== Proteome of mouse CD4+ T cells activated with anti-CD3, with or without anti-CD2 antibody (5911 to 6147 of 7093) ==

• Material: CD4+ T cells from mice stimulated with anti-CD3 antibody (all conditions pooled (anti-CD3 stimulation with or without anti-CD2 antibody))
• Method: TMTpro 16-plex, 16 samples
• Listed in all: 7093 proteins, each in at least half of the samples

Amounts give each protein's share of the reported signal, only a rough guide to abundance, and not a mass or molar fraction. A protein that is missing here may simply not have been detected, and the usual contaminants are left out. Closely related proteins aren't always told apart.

rank	gene	protein_name	share (ppm)
5911	Haus2	HAUS augmin-like complex subunit 2	10
5912	Znf319	Zinc finger protein 319	10
5913	Unkl	Putative E3 ubiquitin-protein ligase UNKL	10
5914	S100pbp	S100P-binding protein	10
5915	Idua	Alpha-L-iduronidase	10
5916	Zbtb33	Transcriptional regulator Kaiso	10
5917	Ncoa7	Nuclear receptor coactivator 7	10
5918	Maco1	Macoilin	10
5919	Cmtr2	Cap-specific mRNA (nucleoside-2'-O-)-methyltransferase 2	10
5920	Pgs1	CDP-diacylglycerol--glycerol-3-phosphate 3-phosphatidyltransferase, mitochondrial	10
5921	Atp13a3	Polyamine-transporting ATPase 13A3	10
5922	Gpsm1	G-protein-signaling modulator 1	10
5923	Traf6	TNF receptor-associated factor 6	10
5924	Hivep3	Transcription factor HIVEP3	10
5925	Pdf	Peptide deformylase, mitochondrial	10
5926	Snca/Sncb	Alpha-synuclein	10
5927	Iigp1c	Interferon inducible GTPase 1C	10
5928	Parp12	Protein mono-ADP-ribosyltransferase PARP12	10
5929	Wdr83	WD repeat domain-containing protein 83	10
5930	Stard10	START domain-containing protein 10	10
5931	Mturn	Maturin	10
5932	Mbd4	Methyl-CpG-binding domain protein 4	10
5933	Zfp84	Zinc finger protein 84	10
5934	Ifitm2/Ifitm3	Interferon-induced transmembrane protein 2	10
5935	Faap100	Fanconi anemia core complex-associated protein 100	10
5936	Dalrd3	DALR anticodon-binding domain-containing protein 3	10
5937	Twsg1	Twisted gastrulation protein homolog 1	10
5938	Asxl1	Polycomb group protein ASXL1	10
5939	Btbd1	BTB/POZ domain-containing protein 1	10
5940	Rc3h1	Roquin-1	10
5941	Pik3cg	Phosphatidylinositol 4,5-bisphosphate 3-kinase catalytic subunit gamma isoform	10
5942	Zmym5	Zinc finger MYM-type protein 5	10
5943	Ilrun	Protein ILRUN	9.9
5944	Ahdc1	Transcription factor Gibbin	9.9
5945	Patz1	POZ (BTB) and AT hook-containing zinc finger 1	9.9
5946	Il1r2	Interleukin-1 receptor type 2	9.9
5947	Tdrd7	Tudor domain-containing protein 7	9.9
5948	Ikzf4	Zinc finger protein Eos	9.9
5949	Polr2k	DNA-directed RNA polymerases I, II, and III subunit RPABC4	9.9
5950	Acbd6	Acyl-CoA-binding domain-containing protein 6	9.9
5951	Zfyve16	Zinc finger FYVE domain-containing protein 16	9.8
5952	Col1a1	Collagen alpha-1(I) chain	9.8
5953	Pgpep1	Pyroglutamyl-peptidase 1	9.8
5954	Irf6	Interferon regulatory factor 6	9.8
5955	Bcl2a1	Bcl-2-related protein A1	9.8
5956	Rfx7	DNA-binding protein RFX7	9.8
5957	Mtg2	Mitochondrial ribosome-associated GTPase 2	9.8
5958	Hivep1	Zinc finger protein 40	9.8
5959	Vps13b	Intermembrane lipid transfer protein VPS13B	9.7
5960	Hps3	BLOC-2 complex member HPS3	9.7
5961	F8a1	40-kDa huntingtin-associated protein	9.7
5962	Abcb10	ATP-binding cassette sub-family B member 10, mitochondrial	9.7
5963	Espl1	Separin	9.7
5964	Gm55359	Predicted gene, 55359	9.7
5965	Asf1b	Histone chaperone ASF1B	9.7
5966	Trbv2	T cell receptor beta, variable 2	9.7
5967	Mrm3	rRNA methyltransferase 3, mitochondrial	9.7
5968	Ctbs	Di-N-acetylchitobiase	9.6
5969	Ipo8	Importin-8	9.6
5970	Prf1	Perforin-1	9.6
5971	Cd86	T-lymphocyte activation antigen CD86	9.6
5972	Sytl2	Synaptotagmin-like protein 2	9.6
5973	Pitpnm2	Membrane-associated phosphatidylinositol transfer protein 2	9.6
5974	Mrpl18	Large ribosomal subunit protein uL18m	9.6
5975	Fam168b	Myelin-associated neurite-outgrowth inhibitor	9.6
5976	Hps1	BLOC-3 complex member HPS1	9.6
5977	Sdhaf1	Succinate dehydrogenase assembly factor 1, mitochondrial	9.5
5978	Ddhd2	Triacylglycerol hydrolase DDHD2	9.5
5979	Zranb3	DNA annealing helicase and endonuclease ZRANB3	9.5
5980	Edrf1	Erythroid differentiation-related factor 1	9.5
5981	Ino80b	INO80 complex subunit B	9.5
5982	Zfyve1	Zinc finger FYVE domain-containing protein 1	9.5
5983	Myo1d	Unconventional myosin-Id	9.5
5984	Aldh5a1	Succinate-semialdehyde dehydrogenase, mitochondrial	9.5
5985	Hmg20b	SWI/SNF-related matrix-associated actin-dependent regulator of chromatin subfamily E member 1-related	9.5
5986	Lat	Linker for activation of T-cells family member 1	9.5
5987	Tspan3	Tetraspanin-3	9.5
5988	Cd38	ADP-ribosyl cyclase/cyclic ADP-ribose hydrolase 1	9.5
5989	Fam184a	Family with sequence similarity 184, member A	9.5
5990	Abcb1b	ATP-dependent translocase ABCB1	9.5
5991	Klhdc2	Kelch domain-containing protein 2	9.5
5992	Pla2g15	Lysosomal phospholipase A and acyltransferase	9.4
5993	Sema4a	Semaphorin-4A	9.4
5994	Wrap73	WD repeat-containing protein WRAP73	9.4
5995	Vps37c	Vacuolar protein sorting-associated protein 37C	9.4
5996	Fem1b	Protein fem-1 homolog B	9.4
5997	Akap12	A-kinase anchor protein 12	9.4
5998	Lta	Lymphotoxin-alpha	9.4
5999	Ogg1	N-glycosylase/DNA lyase	9.4
6000	Ankrd50	Ankyrin repeat domain 50	9.3
6001	Psen1	Presenilin-1	9.3
6002	Bckdhb	2-oxoisovalerate dehydrogenase subunit beta, mitochondrial	9.3
6003	Farp1	FERM, ARHGEF and pleckstrin domain-containing protein 1	9.3
6004	Gtpbp8	GTP-binding protein 8	9.3
6005	Fbxo11	F-box only protein 11	9.3
6006	Galnt12	Polypeptide N-acetylgalactosaminyltransferase 12	9.3
6007	Rlf	Rearranged L-myc fusion sequence	9.3
6008	Cd274	Programmed cell death 1 ligand 1	9.3
6009	Atpaf2	ATP synthase mitochondrial F1 complex assembly factor 2	9.3
6010	Plp2	Proteolipid protein 2	9.3
6011	Zbtb38	Zinc finger and BTB domain-containing protein 38	9.2
6012	Gfi1	Zinc finger protein Gfi-1	9.2
6013	Dpcd	Protein DPCD	9.2
6014	Mybpc1	Myosin-binding protein C, slow-type	9.2
6015	Phykpl	5-phosphohydroxy-L-lysine phospho-lyase	9.2
6016	Il27ra	Interleukin-27 receptor subunit alpha	9.2
6017	Hspb1	Heat shock protein beta-1	9.2
6018	Exoc6b	Exocyst complex component 6B	9.2
6019	Irak2	Interleukin-1 receptor-associated kinase-like 2	9.2
6020	Ctbp2	C-terminal-binding protein 2	9.1
6021	Hif1an	Hypoxia-inducible factor 1-alpha inhibitor	9.1
6022	Rpusd3	Mitochondrial mRNA pseudouridine synthase Rpusd3	9.1
6023	Tubgcp5	Gamma-tubulin complex component 5	9.1
6024	Trip10	Cdc42-interacting protein 4	9.1
6025	Daglb	Diacylglycerol lipase-beta	9.1
6026	Jade3	Protein Jade-3	9.1
6027	Niban2	Protein Niban 2	9.1
6028	Slc25a21	Mitochondrial 2-oxodicarboxylate carrier	9.1
6029	Rpap2	Putative RNA polymerase II subunit B1 CTD phosphatase Rpap2	9.1
6030	Klhl22	Kelch-like protein 22	9.1
6031	Igf2	Insulin-like growth factor 2	9.1
6032	Cpa4	Carboxypeptidase A4	9
6033	Sfmbt1	Scm-like with four MBT domains protein 1	9
6034	Mtg1	Mitochondrial ribosome-associated GTPase 1	9
6035	Naip2	Baculoviral IAP repeat-containing protein 1b	9
6036	Dhx40	Probable ATP-dependent RNA helicase DHX40	9
6037	Dapk2	Death-associated protein kinase 2	9
6038	Tnfsf11	Tumor necrosis factor ligand superfamily member 11	8.9
6039	Tstd2	Thiosulfate sulfurtransferase/rhodanese-like domain-containing protein 2	8.9
6040	Rfxap	Regulatory factor X-associated protein	8.9
6041	Sdcbp2	Syntenin-2	8.9
6042	Sdc4	Syndecan-4	8.9
6043	Fam210a	Protein FAM210A	8.9
6044	Pank3	Pantothenate kinase 3	8.9
6045	Rexo1	RNA exonuclease 1 homolog	8.9
6046	Rnf113a1	Ring finger protein 113A1	8.9
6047	Rnaseh1	Ribonuclease H1	8.9
6048	Rufy2	RUN and FYVE domain-containing protein 2	8.9
6049	Anln	Anillin	8.8
6050	Plod3	Multifunctional procollagen lysine hydroxylase and glycosyltransferase LH3	8.8
6051	Ube3b	Ubiquitin-protein ligase E3B	8.8
6052	Cep128	Centrosomal protein of 128 kDa	8.8
6053	Tmem38b	Trimeric intracellular cation channel type B	8.8
6054	Mrfap1	MORF4 family-associated protein 1	8.8
6055	Gemin2	Gem-associated protein 2	8.7
6056	Llgl1	Lethal(2) giant larvae protein homolog 1	8.7
6057	Ice2	Little elongation complex subunit 2	8.7
6058	Appbp2	Amyloid protein-binding protein 2	8.7
6059	Pex10	Peroxisome biogenesis factor 10	8.7
6060	Bend3	BEN domain-containing protein 3	8.7
6061	Lcor	Ligand dependent nuclear receptor corepressor	8.7
6062	Gon7	EKC/KEOPS complex subunit GON7	8.7
6063	Eeig1	Early estrogen-induced gene 1 protein	8.7
6064	Rab12	Ras-related protein Rab-12	8.7
6065	Crcp	DNA-directed RNA polymerase III subunit RPC9	8.7
6066	Tmem168	Transmembrane protein 168	8.7
6067	Ppfibp2	Liprin-beta-2	8.7
6068	Mcub	Calcium uniporter regulatory subunit MCUb, mitochondrial	8.6
6069	Gnaq	Guanine nucleotide-binding protein G(q) subunit alpha	8.6
6070	Hjurp	Holliday junction recognition protein	8.6
6071	Polg	DNA polymerase subunit gamma-1	8.6
6072	Dennd6a	Protein DENND6A	8.6
6073	Ung	Uracil DNA glycosylase	8.6
6074	Bin3	Bridging integrator 3	8.6
6075	Nckap1	Nck-associated protein 1	8.5
6076	Tfpt	TCF3 fusion partner homolog	8.5
6077	Stk11	Serine/threonine-protein kinase STK11	8.5
6078	Cttn	Src substrate cortactin	8.5
6079	Cntn3	Contactin-3	8.5
6080	Rnase4	Ribonuclease 4	8.5
6081	Gsdma/Gsdma2/Gsdma3	Gasdermin-A	8.5
6082	Sgo2a	Shugoshin 2A	8.5
6083	Med26	Mediator of RNA polymerase II transcription subunit 26	8.5
6084	Gata3	Trans-acting T-cell-specific transcription factor GATA-3	8.5
6085	Cd96	T-cell surface protein tactile	8.5
6086	Hspa1l	Heat shock 70 kDa protein 1-like	8.4
6087	Tm7sf3	Transmembrane 7 superfamily member 3	8.4
6088	Cenpo	Centromere protein O	8.4
6089	Arhgap10	Rho GTPase-activating protein 10	8.4
6090	Zcchc2	Zinc finger CCHC domain-containing protein 2	8.4
6091	Znf787	Zinc finger protein 787	8.4
6092	Extl3	Exostosin-like 3	8.4
6093	Ly6c2/Ly6c1	Lymphocyte antigen 6C2	8.3
6094	Mrpl42	Large ribosomal subunit protein mL42	8.3
6095	Ccpg1	Cell cycle progression protein 1	8.3
6096	Txndc11	Thioredoxin domain-containing protein 11	8.3
6097	Mmgt1	ER membrane protein complex subunit 5	8.3
6098	Adck1	AarF domain-containing protein kinase 1	8.3
6099	Tubb6	Tubulin beta-6 chain	8.3
6100	Nr4a1	Nuclear receptor subfamily 4 group A member 1	8.3
6101	Plekha1	Pleckstrin homology domain-containing family A member 1	8.3
6102	Zswim8	Zinc finger SWIM domain-containing protein 8	8.3
6103	Plscr3	Phospholipid scramblase 3	8.2
6104	Stk3	Serine/threonine-protein kinase 3	8.2
6105	Kif1c	Kinesin-like protein KIF1C	8.2
6106	Atxn7l1	Ataxin 7-like 1	8.2
6107	Ifngr1	Interferon gamma receptor 1	8.2
6108	Znf219	Zinc finger protein 219	8.2
6109	Camkk2	Calcium/calmodulin-dependent protein kinase kinase 2	8.1
6110	Clcn3	H(+)/Cl(-) exchange transporter 3	8.1
6111	Bard1	BRCA1-associated RING domain protein 1	8.1
6112	Spon1	Spondin-1	8
6113	Abcb6	ATP-binding cassette sub-family B member 6	8
6114	Slc39a10	Zinc transporter ZIP10	8
6115	Dpy19l4	Probable C-mannosyltransferase DPY19L4	8
6116	Acox1	Peroxisomal acyl-coenzyme A oxidase 1	8
6117	Il18r1	Interleukin-18 receptor 1	8
6118	Tada2b	Transcriptional adaptor 2B	8
6119	Lfng	Beta-1,3-N-acetylglucosaminyltransferase lunatic fringe	8
6120	Tespa1	Protein TESPA1	8
6121	Vamp7	Vesicle-associated membrane protein 7	7.9
6122	Rangrf	Ran guanine nucleotide release factor	7.9
6123	Hid1	Protein HID1	7.9
6124	Tmem143	Transmembrane protein 143	7.9
6125	Cd40lg	CD40 ligand	7.9
6126	Eef1akmt4/Eef1akmt4-Ece2	EEF1A lysine methyltransferase 4	7.9
6127	Trim30d	Tripartite motif-containing 30D	7.9
6128	Slc9a7	Sodium/hydrogen exchanger 7	7.9
6129	Tti1	TELO2-interacting protein 1 homolog	7.9
6130	Acod1	Cis-aconitate decarboxylase	7.9
6131	Tnrc6a	Trinucleotide repeat-containing gene 6A protein	7.9
6132	Rad54b	DNA repair and recombination protein RAD54B	7.9
6133	Plxnc1	Plexin-C1	7.9
6134	Dnajb5	DnaJ homolog subfamily B member 5	7.9
6135	Specc1l	Cytospin-A	7.9
6136	Akap1	A-kinase anchor protein 1, mitochondrial	7.9
6137	Sass6	Spindle assembly abnormal protein 6 homolog	7.9
6138	Atp8b2	Phospholipid-transporting ATPase ID	7.9
6139	R3hcc1	R3H and coiled-coil domain-containing protein 1	7.9
6140	Nol4/Nol4l	Nucleolar protein 4	7.9
6141	Dennd11	DENN domain-containing protein 11	7.9
6142	Vps13d	Vacuolar protein sorting 13D	7.8
6143	Rad17	Cell cycle checkpoint protein RAD17	7.8
6144	Tmcc1	Transmembrane and coiled-coil domains protein 1	7.8
6145	Ppm1m	Protein phosphatase 1M	7.8
6146	Shtn1	Shootin-1	7.8
6147	Ccp110	Centriolar coiled-coil protein of 110 kDa	7.8